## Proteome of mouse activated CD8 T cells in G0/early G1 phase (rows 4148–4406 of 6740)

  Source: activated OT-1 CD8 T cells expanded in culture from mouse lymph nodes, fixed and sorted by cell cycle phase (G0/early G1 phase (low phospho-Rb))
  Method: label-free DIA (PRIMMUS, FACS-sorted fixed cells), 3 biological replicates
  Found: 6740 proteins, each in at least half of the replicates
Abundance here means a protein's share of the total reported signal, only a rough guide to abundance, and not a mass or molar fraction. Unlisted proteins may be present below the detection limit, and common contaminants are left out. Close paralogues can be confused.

| gene | protein name | share (ppm) |
| --- | --- | --- |
| Pias1 | E3 SUMO-protein ligase PIAS1 | 15 |
| Smyd2 | N-lysine methyltransferase SMYD2 | 15 |
| Rsrc1 | Serine/Arginine-related protein 53 | 15 |
| Coq6 | Ubiquinone biosynthesis monooxygenase COQ6, mitochondrial | 15 |
| Apobr | Apolipoprotein B receptor | 15 |
| Tnrc6a | Trinucleotide repeat-containing gene 6A protein | 15 |
| Phf8 | Histone lysine demethylase PHF8 | 15 |
| Taf6l | TAF6-like RNA polymerase II p300/CBP-associated factor-associated factor 65 kDa subunit 6L | 15 |
| Nedd9 | Enhancer of filamentation 1 | 14 |
| Rnf14 | E3 ubiquitin-protein ligase RNF14 | 14 |
| Pcbd2 | Pterin-4-alpha-carbinolamine dehydratase 2 | 14 |
| Asah1 | Acid ceramidase | 14 |
| Nt5c3a | Cytosolic 5'-nucleotidase 3A | 14 |
| Fibp | Acidic fibroblast growth factor intracellular-binding protein | 14 |
| Trim16 | Tripartite motif-containing protein 16 | 14 |
| Desi1 | Desumoylating isopeptidase 1 | 14 |
| Ctss | Cathepsin S | 14 |
| Airim | AFG2-interacting ribosome maturation factor | 14 |
| Qpctl | Glutaminyl-peptide cyclotransferase-like protein | 14 |
| Nr3c1 | Glucocorticoid receptor | 14 |
| Dgkz | Diacylglycerol kinase zeta | 14 |
| Macroh2a2 | Core histone macro-H2A.2 | 14 |
| Ccne1 | G1/S-specific cyclin-E1 | 14 |
| Akr7a2 | Aflatoxin B1 aldehyde reductase member 2 | 14 |
| Chm | Rab proteins geranylgeranyltransferase component A 1 | 14 |
| Tars2 | Threonine--tRNA ligase, mitochondrial | 14 |
| Mettl14 | N(6)-adenosine-methyltransferase non-catalytic subunit METTL14 | 14 |
| Cep43 | Centrosomal protein 43 | 14 |
| Erg28 | Ergosterol biosynthetic protein 28 homolog | 14 |
| Dcakd | Dephospho-CoA kinase domain-containing protein | 14 |
| Atg101 | Autophagy-related protein 101 | 14 |
| Adissp | Adipose-secreted signaling protein | 14 |
| N4bp1 | NEDD4-binding protein 1 | 14 |
| Trappc2 | Trafficking protein particle complex subunit 2 | 14 |
| Mrpl57 | Large ribosomal subunit protein mL63 | 14 |
| Arhgef18 | Rho guanine nucleotide exchange factor 18 | 14 |
| Egln1 | Egl nine homolog 1 | 14 |
| Dhrs11 | Dehydrogenase/reductase SDR family member 11 | 14 |
| Afdn | Afadin | 14 |
| Fut7 | Alpha-(1,3)-fucosyltransferase 7 | 14 |
| Chmp2b | Charged multivesicular body protein 2b | 14 |
| Mrpl35 | Large ribosomal subunit protein bL35m | 14 |
| Endog | Endonuclease G, mitochondrial | 14 |
| Haspin | Serine/threonine-protein kinase haspin | 14 |
| Dennd4b | DENN domain-containing protein 4B | 14 |
| Gbp5 | Guanylate-binding protein 5 | 14 |
| Pole2 | DNA polymerase epsilon subunit 2 | 14 |
| Wdr11 | WD repeat-containing protein 11 | 14 |
| Antkmt | Adenine nucleotide translocase lysine N-methyltransferase | 14 |
| Ercc2 | General transcription and DNA repair factor IIH helicase subunit XPD | 14 |
| Tdp2 | Tyrosyl-DNA phosphodiesterase 2 | 14 |
| Otulinl | Inactive ubiquitin thioesterase OTULINL | 14 |
| Leng8 | Leukocyte receptor cluster member 8 homolog | 14 |
| Jmjd6 | Bifunctional arginine demethylase and lysyl-hydroxylase JMJD6 | 14 |
| Exog | Nuclease EXOG, mitochondrial | 14 |
| Ypel5 | Protein yippee-like 5 | 14 |
| Dipk2a | Divergent protein kinase domain 2A | 14 |
| Stard3nl | STARD3 N-terminal-like protein | 14 |
| Spart | Spartin | 14 |
| Med21 | Mediator of RNA polymerase II transcription subunit 21 | 14 |
| Ccdc43 | Coiled-coil domain-containing protein 43 | 14 |
| Itpr1 | Inositol 1,4,5-trisphosphate-gated calcium channel ITPR1 | 14 |
| Ttf2 | Transcription termination factor 2 | 14 |
| Pmf1 | Polyamine-modulated factor 1 | 14 |
| Smpd1 | Sphingomyelin phosphodiesterase | 14 |
| Rabgef1 | Rab5 GDP/GTP exchange factor | 14 |
| Plod3 | Multifunctional procollagen lysine hydroxylase and glycosyltransferase LH3 | 14 |
| Bcat1 | Branched-chain-amino-acid aminotransferase, cytosolic | 14 |
| Sun1 | SUN domain-containing protein 1 | 14 |
| Cdk8 | Cyclin-dependent kinase 8 | 14 |
| Mlf2 | Myeloid leukemia factor 2 | 14 |
| Pgm3 | Phosphoacetylglucosamine mutase | 14 |
| Pdlim7 | PDZ and LIM domain protein 7 | 14 |
| Slc19a2 | Thiamine transporter 1 | 14 |
| Dffa | DNA fragmentation factor subunit alpha | 14 |
| Aptx | Aprataxin | 14 |
| Smg8 | Nonsense-mediated mRNA decay factor SMG8 | 14 |
| Orc5 | Origin recognition complex subunit 5 | 14 |
| Atpaf2 | ATP synthase mitochondrial F1 complex assembly factor 2 | 14 |
| Commd8 | COMM domain-containing protein 8 | 14 |
| Dpp8 | Dipeptidyl peptidase 8 | 14 |
| Pi4k2a | Phosphatidylinositol 4-kinase type 2-alpha | 14 |
| Rilpl1 | RILP-like protein 1 | 14 |
| Nudt16 | U8 snoRNA-decapping enzyme | 14 |
| Senp7 | Sentrin-specific protease 7 | 14 |
| Tars3 | Threonine--tRNA ligase 2, cytoplasmic | 14 |
| Ptdss1 | Phosphatidylserine synthase 1 | 14 |
| Tut4 | Terminal uridylyltransferase 4 | 14 |
| Bod1l | Biorientation of chromosomes in cell division protein 1-like 1 | 14 |
| Ascc1 | Activating signal cointegrator 1 complex subunit 1 | 14 |
| Suds3 | Sin3 histone deacetylase corepressor complex component SDS3 | 14 |
| Dicer1 | Endoribonuclease Dicer | 14 |
| Adgre5 | Adhesion G protein-coupled receptor E5 | 14 |
| Becn1 | Beclin-1 | 14 |
| Ralgapb | Ral GTPase-activating protein subunit beta | 14 |
| Kdm5a | Lysine-specific demethylase 5A | 14 |
| Dnaaf10 | Dynein axonemal assembly factor 10 | 14 |
| Itga5 | Integrin alpha-5 | 14 |
| Cars2 | Probable cysteine--tRNA ligase, mitochondrial | 14 |
| Oard1 | ADP-ribose glycohydrolase OARD1 | 14 |
| Abcd1 | ATP-binding cassette sub-family D member 1 | 14 |
| Fah | Fumarylacetoacetase | 14 |
| Kdm5c | Lysine-specific demethylase 5C | 14 |
| Rcbtb2 | RCC1 and BTB domain-containing protein 2 | 14 |
| Pex19 | Peroxisomal biogenesis factor 19 | 14 |
| Man2a2 | Alpha-mannosidase 2x | 14 |
| Clptm1l | Lipid scramblase CLPTM1L | 14 |
| Polrmt | DNA-directed RNA polymerase, mitochondrial | 14 |
| Samd9l | Sterile alpha motif domain-containing protein 9-like | 14 |
| Akap9 | A-kinase anchor protein 9 | 14 |
| Rgs14 | Regulator of G-protein signaling 14 | 14 |
| Bud13 | BUD13 homolog | 14 |
| Yeats4 | YEATS domain-containing protein 4 | 14 |
| Tprg1l | Tumor protein p63-regulated gene 1-like protein | 14 |
| Echdc1 | Ethylmalonyl-CoA decarboxylase | 14 |
| Tab2 | TGF-beta-activated kinase 1 and MAP3K7-binding protein 2 | 14 |
| Slc25a22 | Mitochondrial glutamate carrier 1 | 14 |
| Trac | T-cell receptor alpha chain constant | 14 |
| Ctdsp1 | Carboxy-terminal domain RNA polymerase II polypeptide A small phosphatase 1 | 14 |
| Zswim8 | Zinc finger SWIM domain-containing protein 8 | 14 |
| Gtf3c4 | General transcription factor 3C polypeptide 4 | 14 |
| Gde1 | Glycerophosphodiester phosphodiesterase 1 | 14 |
| Polb | DNA polymerase beta | 14 |
| Ubr1 | E3 ubiquitin-protein ligase UBR1 | 14 |
| Zcchc4 | rRNA N(6)-adenosine-methyltransferase ZCCHC4 | 14 |
| Brd3 | Bromodomain-containing protein 3 | 14 |
| Chmp7 | Charged multivesicular body protein 7 | 14 |
| Fcho2 | F-BAR domain only protein 2 | 14 |
| Tor1a | Torsin-1A | 14 |
| Elp6 | Elongator complex protein 6 | 14 |
| Gtf2h4 | General transcription factor IIH subunit 4 | 14 |
| Ndufaf1 | Complex I intermediate-associated protein 30, mitochondrial | 14 |
| Ap1s3 | AP-1 complex subunit sigma-3 | 14 |
| Ap3m2 | AP-3 complex subunit mu-2 | 14 |
| Kif16b | Kinesin-like protein KIF16B | 14 |
| Utp23 | rRNA-processing protein UTP23 homolog | 14 |
| Ccdc51 | Mitochondrial potassium channel | 13 |
| Rap1gap2 | Rap1 GTPase-activating protein 2 | 13 |
| Tpd52 | Tumor protein D52 | 13 |
| Atn1 | Atrophin-1 | 13 |
| Commd1 | COMM domain-containing protein 1 | 13 |
| Necap1 | Adaptin ear-binding coat-associated protein 1 | 13 |
| Tmem165 | Putative divalent cation/proton antiporter TMEM165 | 13 |
| Mms22l | Protein MMS22-like | 13 |
| Cox7a2l | Cytochrome c oxidase subunit 7A2-like, mitochondrial | 13 |
| Nudt9 | ADP-ribose pyrophosphatase, mitochondrial | 13 |
| Plekhf1 | Pleckstrin homology domain-containing family F member 1 | 13 |
| Trappc4 | Trafficking protein particle complex subunit 4 | 13 |
| Dctn5 | Dynactin subunit 5 | 13 |
| Mpst | 3-mercaptopyruvate sulfurtransferase | 13 |
| Fam118b | Protein FAM118B | 13 |
| Brap | BRCA1-associated protein | 13 |
| Haus3 | HAUS augmin-like complex subunit 3 | 13 |
| Dnajc19 | Mitochondrial import inner membrane translocase subunit TIM14 | 13 |
| Haus8 | HAUS augmin-like complex subunit 8 | 13 |
| Smad4 | Mothers against decapentaplegic homolog 4 | 13 |
| Rapgef2 | Rap guanine nucleotide exchange factor 2 | 13 |
| Tk1 | Thymidine kinase, cytosolic | 13 |
| Trim35 | E3 ubiquitin-protein ligase TRIM35 | 13 |
| Atr | Serine/threonine-protein kinase ATR | 13 |
| Cux1 | Homeobox protein cut-like 1 | 13 |
| Sco1 | Protein SCO1 homolog, mitochondrial | 13 |
| Eurl | Protein EURL homolog | 13 |
| Tsen54 | tRNA-splicing endonuclease subunit Sen54 | 13 |
| Clk1 | Dual specificity protein kinase CLK1 | 13 |
| Map3k4 | Mitogen-activated protein kinase kinase kinase 4 | 13 |
| Dcaf11 | DDB1- and CUL4-associated factor 11 | 13 |
| Cryz | Quinone oxidoreductase | 13 |
| Ppp1r2 | Protein phosphatase inhibitor 2 | 13 |
| Med8 | Mediator of RNA polymerase II transcription subunit 8 | 13 |
| Rassf1 | Ras association domain-containing protein 1 | 13 |
| Tent2 | Poly(A) RNA polymerase GLD2 | 13 |
| Fbxo38 | F-box only protein 38 | 13 |
| Zcchc17 | Zinc finger CCHC domain-containing protein 17 | 13 |
| Crlf2 | Cytokine receptor-like factor 2 | 13 |
| Trim11 | E3 ubiquitin-protein ligase TRIM11 | 13 |
| Znf511 | Zinc finger protein 511 | 13 |
| Snx20 | Sorting nexin-20 | 13 |
| Gpn3 | GPN-loop GTPase 3 | 13 |
| Pgpep1 | Pyroglutamyl-peptidase 1 | 13 |
| Ndrg2 | Protein NDRG2 | 13 |
| Cd96 | T-cell surface protein tactile | 13 |
| Iap | IgE-binding protein | 13 |
| Rps6kb2 | Ribosomal protein S6 kinase beta-2 | 13 |
| Gstt1 | Glutathione S-transferase theta-1 | 13 |
| Tbxa2r | Thromboxane A2 receptor | 13 |
| Usp38 | Ubiquitin carboxyl-terminal hydrolase 38 | 13 |
| Elf4 | ETS-related transcription factor Elf-4 | 13 |
| Cfap36 | Cilia- and flagella-associated protein 36 | 13 |
| Nedd4l | E3 ubiquitin-protein ligase NEDD4-like | 13 |
| Ess2 | Splicing factor ESS-2 homolog | 13 |
| Relb | Transcription factor RelB | 13 |
| Mrpl32 | Large ribosomal subunit protein bL32m | 13 |
| Znf143 | Zinc finger protein 143 | 13 |
| Mapre2 | Microtubule-associated protein RP/EB family member 2 | 13 |
| Pofut2 | GDP-fucose protein O-fucosyltransferase 2 | 13 |
| Acsl3 | Fatty acid CoA ligase Acsl3 | 13 |
| Mrpl54 | Large ribosomal subunit protein mL54 | 13 |
| H6pd | GDH/6PGL endoplasmic bifunctional protein | 13 |
| Mpi | Mannose-6-phosphate isomerase | 13 |
| Mtif2 | Translation initiation factor IF-2, mitochondrial | 13 |
| Brpf1 | Peregrin | 13 |
| Ankrd52 | Serine/threonine-protein phosphatase 6 regulatory ankyrin repeat subunit C | 13 |
| Med6 | Mediator of RNA polymerase II transcription subunit 6 | 13 |
| Slx4ip | Protein SLX4IP | 13 |
| Q9CWU4 | UPF0690 protein C1orf52 homolog | 13 |
| Dnajc21 | DnaJ homolog subfamily C member 21 | 13 |
| Rufy3 | Protein RUFY3 | 13 |
| Cgas | Cyclic GMP-AMP synthase | 13 |
| Bbx | HMG box transcription factor BBX | 13 |
| Tgfb1 | Transforming growth factor beta-1 proprotein | 13 |
| Tex15 | Testis-expressed protein 15 | 13 |
| Ube2t | Ubiquitin-conjugating enzyme E2 T | 13 |
| Tns1 | Tensin-1 | 13 |
| Aar2 | Protein AAR2 homolog | 13 |
| Phpt1 | 14 kDa phosphohistidine phosphatase | 13 |
| Irf9 | Interferon regulatory factor 9 | 13 |
| Sgk3 | Serine/threonine-protein kinase Sgk3 | 13 |
| Ammecr1 | Nuclear protein AMMECR1 | 13 |
| Atp1b1 | Sodium/potassium-transporting ATPase subunit beta-1 | 13 |
| Nme3 | Nucleoside diphosphate kinase 3 | 13 |
| Plod1 | Procollagen-lysine,2-oxoglutarate 5-dioxygenase 1 | 13 |
| Glrx2 | Glutaredoxin-2, mitochondrial | 13 |
| Hic2 | Hypermethylated in cancer 2 protein | 13 |
| Tarbp2 | RISC-loading complex subunit TARBP2 | 13 |
| Cdan1 | Codanin-1 | 13 |
| Setd7 | Histone-lysine N-methyltransferase SETD7 | 13 |
| Pde3b | cGMP-inhibited 3',5'-cyclic phosphodiesterase 3B | 13 |
| Nr2c2 | Nuclear receptor subfamily 2 group C member 2 | 13 |
| Gnptg | N-acetylglucosamine-1-phosphotransferase subunit gamma | 13 |
| Nt5e | 5'-nucleotidase | 13 |
| Cep170 | Centrosomal protein of 170 kDa | 13 |
| Kyat3 | Kynurenine--oxoglutarate transaminase 3 | 13 |
| Pnisr | Arginine/serine-rich protein PNISR | 13 |
| Etv6 | Transcription factor ETV6 | 13 |
| Abcc4 | ATP-binding cassette sub-family C member 4 | 13 |
| Gtf2h2 | General transcription factor IIH subunit 2 | 13 |
| Crebbp | Histone lysine acetyltransferase CREBBP | 13 |
| Tor1b | Torsin-1B | 13 |
| Arid5a | AT-rich interactive domain-containing protein 5A | 13 |
| Stx6 | Syntaxin-6 | 13 |
| Abhd12 | Lysophosphatidylserine lipase ABHD12 | 13 |
| Rmnd5a | E3 ubiquitin-protein ligase RMND5A | 13 |
| Focad | Focadhesin | 13 |
| Ptprj | Receptor-type tyrosine-protein phosphatase eta | 13 |
| Sh2d2a | SH2 domain-containing protein 2A | 13 |
| Nup42 | Nucleoporin NUP42 | 13 |
| R3hcc1l | Coiled-coil domain-containing protein R3HCC1L | 13 |
| Rps6ka4 | Ribosomal protein S6 kinase alpha-4 | 13 |
| Pik3c2a | Phosphatidylinositol 4-phosphate 3-kinase C2 domain-containing subunit alpha | 13 |
| Q8C708 | Transmembrane protein C16orf54 homolog | 13 |
| Ncoa2 | Nuclear receptor coactivator 2 | 13 |
| Arfgef1 | Brefeldin A-inhibited guanine nucleotide-exchange protein 1 | 13 |
| Mccc2 | Methylcrotonoyl-CoA carboxylase beta chain, mitochondrial | 13 |
| Dnajb12 | DnaJ homolog subfamily B member 12 | 13 |
| Med14 | Mediator of RNA polymerase II transcription subunit 14 | 13 |
| Acad8 | Isobutyryl-CoA dehydrogenase, mitochondrial | 13 |
| Magi3 | Membrane-associated guanylate kinase, WW and PDZ domain-containing protein 3 | 13 |
| Junb | Transcription factor JunB | 13 |